== Sphingomyelin species in human MCF-7 breast cancer cells after giredestrant versus vehicle ==

MCF-7 breast cancer cells, which depend on the estrogen receptor, were treated for a week with 1 nM giredestrant or DMSO vehicle. Giredestrant is an oral selective estrogen receptor degrader that removes the receptor and blocks estrogen-driven growth. Sphingomyelins were measured by targeted shotgun lipidomics.

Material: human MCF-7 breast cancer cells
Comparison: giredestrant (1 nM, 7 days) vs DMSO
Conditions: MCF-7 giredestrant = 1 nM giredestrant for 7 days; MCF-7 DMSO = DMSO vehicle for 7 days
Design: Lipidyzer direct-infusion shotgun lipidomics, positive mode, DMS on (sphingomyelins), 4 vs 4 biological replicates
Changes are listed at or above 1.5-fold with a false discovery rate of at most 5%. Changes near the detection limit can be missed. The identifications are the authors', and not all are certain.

Of 12 compounds tested, 2 were higher and none lower in “MCF-7 giredestrant” than in “MCF-7 DMSO”.

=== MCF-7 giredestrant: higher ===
SM 18:1;O2/26:0	2.5×, 4/4 agree, q=2e-06
SM 18:1;O2/24:0	1.9×, 4/4 agree, q=5e-05

The saturated very-long-chain sphingomyelins with 24:0 and 26:0 acyl chains rise. Such chains are made by the elongase ELOVL1 and attached by ceramide synthase 2.